**Human PANC-1 pancreatic cancer cells after 24 hours of the pan-RAS inhibitor RMC-7977 versus DMSO (1 to 197 of 394)**

RMC-7977 is a multi-selective inhibitor that binds the active, GTP-bound form of RAS proteins and blocks signalling through the RAF–MEK–ERK pathway. KRAS-mutant PANC-1 pancreatic cancer cells were treated with the drug or the DMSO vehicle for 24 hours and their whole-cell proteomes compared by label-free mass spectrometry. The wider study asks how pancreatic cancer cells adapt to RAS inhibition, including through macropinocytic nutrient uptake.

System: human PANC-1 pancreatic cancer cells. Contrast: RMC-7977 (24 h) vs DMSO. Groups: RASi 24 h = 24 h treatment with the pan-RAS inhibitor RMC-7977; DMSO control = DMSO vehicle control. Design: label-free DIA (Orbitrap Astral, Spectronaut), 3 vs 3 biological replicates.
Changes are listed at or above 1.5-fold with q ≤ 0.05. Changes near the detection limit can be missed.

Of 8554 proteins compared, 126 were higher and 268 lower in “RASi 24 h” than in “DMSO control”.

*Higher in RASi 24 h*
DCUN1D2 (DCN1-like protein 2); 5.1×, q=0.01
SAMD11 (Sterile alpha motif domain-containing protein 11); 4.3×, q=0.002
ZNF467 (Zinc finger protein 467); 2.8×, q=0.01
CDKN1A (Cyclin-dependent kinase inhibitor 1); 2.7×, q=0.002
BCAS1 (Breast carcinoma-amplified sequence 1); 2.6×, q=0.01
CDKN1B (Cyclin-dependent kinase inhibitor 1B); 2.6×, q=0.001
HAPLN3 (Hyaluronan and proteoglycan link protein 3); 2.6×, q=0.0008
PDCD4 (Programmed cell death protein 4); 2.5×, q=0.0002
DKK3 (Dickkopf-related protein 3); 2.5×, q=0.001
OLFML2A (Olfactomedin-like protein 2A); 2.4×, q=0.002
NEU1 (Sialidase-1); 2.4×, q=0.0004
TDG (G/T mismatch-specific thymine DNA glycosylase); 2.4×, q=0.0005
FKBP1B (Peptidyl-prolyl cis-trans isomerase FKBP1B); 2.3×, q=0.009
CD63 (CD63 antigen); 2.3×, q=0.009
SSBP3 (Single-stranded DNA-binding protein 3); 2.3×, q=0.002
MXRA8 (Matrix remodeling-associated protein 8); 2.3×, q=0.0002
LDHD (Probable D-lactate dehydrogenase, mitochondrial); 2.2×, q=0.01
TPPP (Tubulin polymerization-promoting protein); 2.2×, q=0.01
CORO2A (Coronin-2A); 2.2×, q=0.005
ZNF652 (Zinc finger protein 652); 2.2×, q=0.03
CLIC3 (Chloride intracellular channel protein 3); 2.1×, q=0.001
FAM117A (Protein FAM117A); 2.1×, q=0.02
MXRA5 (Matrix-remodeling-associated protein 5); 2.1×, q=0.02
GSTM4 (Glutathione S-transferase Mu 4); 2.1×, q=0.01
PPP1R1B (Protein phosphatase 1 regulatory subunit 1B); 2×, q=0.004
SFT2D2 (Vesicle transport protein SFT2B); 2×, q=0.03
CITED4 (Cbp/p300-interacting transactivator 4); 2×, q=0.004
EDIL3 (EGF-like repeat and discoidin I-like domain-containing protein 3); 2×, q=0.03
SH3BGRL2 (SH3 domain-binding glutamic acid-rich-like protein 2); 2×, q=0.001
PPL (Periplakin); 2×, q=0.0002
RIPOR3 (RIPOR family member 3); 2×, q=0.03
PADI3 (Protein-arginine deiminase type-3); 2×, q=0.02
GALM (Galactose mutarotase); 2×, q=0.0008
NID1 (Nidogen-1); 2×, q=0.0002
CYS1 (Cystin-1); 1.9×, q=0.006
CDH1 (Cadherin-1); 1.9×, q=0.02
MFGE8 (Lactadherin); 1.9×, q=0.0006
BCAT2 (Branched-chain-amino-acid aminotransferase, mitochondrial); 1.9×, q=0.007
TCEA3 (Transcription elongation factor A protein 3); 1.9×, q=0.002
RBM47 (RNA-binding protein 47); 1.9×, q=0.03
PCDH7 (Protocadherin-7); 1.9×, q=0.04
MAP2 (Microtubule-associated protein 2); 1.9×, q=0.0003
GSTM1 (Glutathione S-transferase Mu 1); 1.9×, q=0.007
DYRK1B (Dual specificity tyrosine-phosphorylation-regulated kinase 1B); 1.9×, q=0.0004
NCCRP1 (F-box only protein 50); 1.9×, q=0.02
CRABP2 (Cellular retinoic acid-binding protein 2); 1.9×, q=0.0004
SELENBP1 (Methanethiol oxidase); 1.9×, q=0.01
SCARB1 (Scavenger receptor class B member 1); 1.9×, q=0.002
MEGF8 (Multiple epidermal growth factor-like domains protein 8); 1.8×, q=0.003
SCD (Stearoyl-CoA desaturase); 1.8×, q=0.005
GSR (Glutathione reductase, mitochondrial); 1.8×, q=0.05
NAAA (N-acylethanolamine-hydrolyzing acid amidase); 1.8×, q=0.04
PCMTD2 (Protein-L-isoaspartate O-methyltransferase domain-containing protein 2); 1.8×, q=0.02
PLD3 (5'-3' exonuclease PLD3); 1.8×, q=0.002
ADSS1 (Adenylosuccinate synthetase isozyme 1); 1.8×, q=0.007
SMIM14 (Small integral membrane protein 14); 1.8×, q=0.02
LZTS2 (Leucine zipper putative tumor suppressor 2); 1.8×, q=0.02
LLGL2 (LLGL scribble cell polarity complex component 2); 1.8×, q=0.02
CASTOR2 (Cytosolic arginine sensor for mTORC1 subunit 2); 1.8×, q=0.0004
RGN (Regucalcin); 1.7×, q=0.02
MARCKS (Myristoylated alanine-rich C-kinase substrate); 1.7×, q=0.0007
GCSH (Glycine cleavage system H protein, mitochondrial); 1.7×, q=0.02
ALPP (Alkaline phosphatase, placental type); 1.7×, q=0.01
ASB9 (Ankyrin repeat and SOCS box protein 9); 1.7×, q=0.004
FTL (Ferritin light chain); 1.7×, q=0.04
LRP1 (Prolow-density lipoprotein receptor-related protein 1); 1.7×, q=0.02
QPRT (Nicotinate-nucleotide pyrophosphorylase [carboxylating]); 1.7×, q=0.008
CASP9 (Caspase-9); 1.7×, q=0.007
DGKQ (Diacylglycerol kinase theta); 1.7×, q=0.03
MAPK11 (Mitogen-activated protein kinase 11); 1.7×, q=0.02
PSMB9 (Proteasome subunit beta type-9); 1.7×, q=0.02
TM7SF2 (Delta(14)-sterol reductase TM7SF2); 1.7×, q=0.03
HPSE (Heparanase); 1.7×, q=0.04
BTBD2 (BTB/POZ domain-containing protein 2); 1.6×, q=0.03
POLD4 (DNA polymerase delta subunit 4); 1.6×, q=0.02
PGAP6 (Post-GPI attachment to proteins factor 6); 1.6×, q=0.02
TSPAN3 (Tetraspanin-3); 1.6×, q=0.01
GDA (Guanine deaminase); 1.6×, q=0.006
SDC4 (Syndecan-4); 1.6×, q=0.002
BTD (Biotinidase); 1.6×, q=0.04
ACSF2 (Medium-chain acyl-CoA ligase ACSF2, mitochondrial); 1.6×, q=0.003
COL9A3 (Collagen alpha-3(IX) chain); 1.6×, q=0.04
MISP (Mitotic interactor and substrate of PLK1); 1.6×, q=0.02
CLIP2 (CAP-Gly domain-containing linker protein 2); 1.6×, q=0.004
ISOC2 (Isochorismatase domain-containing protein 2); 1.6×, q=0.02
GSTM2 (Glutathione S-transferase Mu 2); 1.6×, q=0.009
RNASET2 (Ribonuclease T2); 1.6×, q=0.004
AP1S3 (AP-1 complex subunit sigma-3); 1.6×, q=0.003
HHIPL2 (HHIP-like protein 2); 1.6×, q=0.009
LXN (Latexin); 1.6×, q=0.005
TGFB2 (Transforming growth factor beta-2 proprotein); 1.6×, q=0.008
PREX1 (Phosphatidylinositol 3,4,5-trisphosphate-dependent Rac exchanger 1 protein); 1.6×, q=0.002
TXNRD2 (Thioredoxin reductase 2, mitochondrial); 1.6×, q=0.03
PSAP (Prosaposin); 1.6×, q=0.002
SDSL (Serine dehydratase-like); 1.6×, q=0.009
PTK7 (Inactive tyrosine-protein kinase 7); 1.6×, q=0.02
ZKSCAN1 (Zinc finger protein with KRAB and SCAN domains 1); 1.6×, q=0.04
NFKBIA (NF-kappa-B inhibitor alpha); 1.6×, q=0.03

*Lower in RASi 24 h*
SPRY2 (Protein sprouty homolog 2); 9.3×, q=0.01
MAFF (Transcription factor MafF); 7.2×, q=0.0007
GBX2 (Homeobox protein GBX-2); 4.1×, q=0.006
FBXO5 (F-box only protein 5); 3.8×, q=0.001
MCM10 (Protein MCM10 homolog); 3.7×, q=0.01
DONSON (Protein downstream neighbor of Son); 3.5×, q=0.03
SLC20A1 (Sodium-dependent phosphate transporter 1); 3×, q=0.0002
ANTXR2 (Anthrax toxin receptor 2); 3×, q=0.0003
NTN4 (Netrin-4); 3×, q=0.04
FOSL1 (Fos-related antigen 1); 3×, q=0.005
BUB1 (Mitotic checkpoint serine/threonine-protein kinase BUB1); 2.9×, q=0.0002
GABBR2 (Gamma-aminobutyric acid type B receptor subunit 2); 2.9×, q=0.007
ARHGAP19 (Rho GTPase-activating protein 19); 2.9×, q=0.002
HROB (Homologous recombination OB-fold protein); 2.8×, q=0.02
KIF22 (Kinesin-like protein KIF22); 2.8×, q=0.0002
CDC20 (Cell division cycle protein 20 homolog); 2.8×, q=0.0002
ECT2 (Protein ECT2); 2.8×, q=0.0002
CLSPN (Claspin); 2.7×, q=0.0004
SEMA4B (Semaphorin-4B); 2.7×, q=0.0002
SERPINE1 (Plasminogen activator inhibitor 1); 2.6×, q=0.0002
RTKN2 (Rhotekin-2); 2.6×, q=0.007
PLK1 (Serine/threonine-protein kinase PLK1); 2.6×, q=0.0002
INCENP (Inner centromere protein); 2.6×, q=0.0004
PRR11 (Proline-rich protein 11); 2.6×, q=0.008
KIF20B (Kinesin-like protein KIF20B); 2.5×, q=0.0004
IFRD2 (Interferon-related developmental regulator 2); 2.5×, q=0.008
SGO1 (Shugoshin 1); 2.5×, q=0.006
CCNB1 (G2/mitotic-specific cyclin-B1); 2.5×, q=0.0002
SGO2 (Shugoshin 2); 2.5×, q=0.0002
PLEK2 (Pleckstrin-2); 2.5×, q=0.003
MARCHF7 (E3 ubiquitin-protein ligase MARCHF7); 2.5×, q=0.04
ANGPTL4 (Angiopoietin-related protein 4); 2.4×, q=0.005
CENPE (Centromere-associated protein E); 2.4×, q=0.0006
HJURP (Holliday junction recognition protein); 2.4×, q=0.0002
SPARC (SPARC); 2.4×, q=0.0002
AURKB (Aurora kinase B); 2.4×, q=0.0002
CHEK1 (Serine/threonine-protein kinase Chk1); 2.4×, q=0.0003
AURKA (Aurora kinase A); 2.4×, q=0.0002
SPRY4 (Protein sprouty homolog 4); 2.4×, q=0.0002
CDCA2 (Cell division cycle-associated protein 2); 2.3×, q=0.0006
CDCA5 (Sororin); 2.3×, q=0.0004
SPRED1 (Sprouty-related, EVH1 domain-containing protein 1); 2.3×, q=0.03
PIMREG (Protein PIMREG); 2.3×, q=0.003
SUV39H1 (Histone-lysine N-methyltransferase SUV39H1); 2.3×, q=0.03
STING1 (Stimulator of interferon genes protein); 2.3×, q=0.02
STIL (SCL-interrupting locus protein); 2.3×, q=0.003
CDC25B (M-phase inducer phosphatase 2); 2.3×, q=0.002
SCUBE3 (Signal peptide, CUB and EGF-like domain-containing protein 3); 2.3×, q=0.03
ATAD5 (ATPase family AAA domain-containing protein 5); 2.3×, q=0.02
CCNB2 (G2/mitotic-specific cyclin-B2); 2.2×, q=0.0003
CCNA2 (Cyclin-A2); 2.2×, q=0.002
SMTN (Smoothelin); 2.2×, q=0.0003
SKA1 (SKA complex subunit 1); 2.2×, q=0.001
STEAP1 (STEAP1 protein); 2.2×, q=0.01
BLM (RecQ-like DNA helicase BLM); 2.2×, q=0.001
LTBP2 (Latent-transforming growth factor beta-binding protein 2); 2.2×, q=0.0007
GTSE1 (G2 and S phase-expressed protein 1); 2.2×, q=0.0008
TIMP1 (Metalloproteinase inhibitor 1); 2.2×, q=0.0004
KIFC1 (Kinesin-like protein KIFC1); 2.2×, q=0.0002
KIF2C (Kinesin-like protein KIF2C); 2.2×, q=0.0002
IL27RA (Interleukin-27 receptor subunit alpha); 2.2×, q=0.02
PKMYT1 (Membrane-associated tyrosine- and threonine-specific cdc2-inhibitory kinase); 2.2×, q=0.0009
TNFRSF12A (Tumor necrosis factor receptor superfamily member 12A); 2.2×, q=0.03
PCLAF (PCNA-associated factor); 2.2×, q=0.002
ANLN (Anillin); 2.2×, q=0.0002
CKAP2 (Cytoskeleton-associated protein 2); 2.2×, q=0.0002
RACGAP1 (Rac GTPase-activating protein 1); 2.2×, q=0.0003
DNA2 (DNA replication ATP-dependent helicase/nuclease DNA2); 2.2×, q=0.0003
WDR76 (WD repeat-containing protein 76); 2.2×, q=0.0005
IFRD1 (Interferon-related developmental regulator 1); 2.2×, q=0.002
KIF18B (Kinesin-like protein KIF18B); 2.2×, q=0.04
PLAU (Urokinase-type plasminogen activator); 2.2×, q=0.002
CKAP2L (Cytoskeleton-associated protein 2-like); 2.2×, q=0.004
DCBLD1 (Discoidin, CUB and LCCL domain-containing protein 1); 2.1×, q=0.002
UHRF1 (E3 ubiquitin-protein ligase UHRF1); 2.1×, q=0.0004
BORA (Protein aurora borealis); 2.1×, q=0.02
ESPL1 (Separin); 2.1×, q=0.003
HELLS (Lymphoid-specific helicase); 2.1×, q=0.0005
TOP2A (DNA topoisomerase 2-alpha); 2.1×, q=0.0003
SPDL1 (Protein Spindly); 2.1×, q=0.0009
USP37 (Ubiquitin carboxyl-terminal hydrolase 37); 2.1×, q=0.006
CDCA8 (Borealin); 2.1×, q=0.002
MCM8 (DNA helicase MCM8); 2.1×, q=0.03
RBL1 (Retinoblastoma-like protein 1); 2.1×, q=0.008
GMNN (Geminin); 2.1×, q=0.0005
GDF15 (Growth/differentiation factor 15); 2.1×, q=0.01
UBE2S (Ubiquitin-conjugating enzyme E2 S); 2.1×, q=0.0002
PRC1 (Protein regulator of cytokinesis 1); 2.1×, q=0.0008
CDT1 (DNA replication factor Cdt1); 2.1×, q=0.02
TPX2 (Targeting protein for Xklp2); 2.1×, q=0.0004
YY1AP1 (YY1-associated protein 1); 2.1×, q=0.02
KNL1 (Outer kinetochore KNL1 complex subunit KNL1); 2.1×, q=0.0005
ATAD2 (ATPase family AAA domain-containing protein 2); 2.1×, q=0.0003
FAM83D (Protein FAM83D); 2.1×, q=0.0004
UPK1B (Uroplakin-1b); 2×, q=0.007
HRH1 (Histamine H1 receptor); 2×, q=0.02
TSPAN5 (Tetraspanin-5); 2×, q=0.04
STARD13 (StAR-related lipid transfer protein 13); 2×, q=0.007
UBE2C (Ubiquitin-conjugating enzyme E2 C); 2×, q=0.001

Proteins encoded by classic ERK-induced genes fall sharply, including the feedback regulator SPRY2 and the transcription factors MAFF and FOSL1. The cyclin-dependent kinase inhibitors CDKN1A and CDKN1B rise while mitotic and replication proteins such as PLK1, CCNB1, CDC20, BUB1 and MCM10 decline, pointing to slowed proliferation.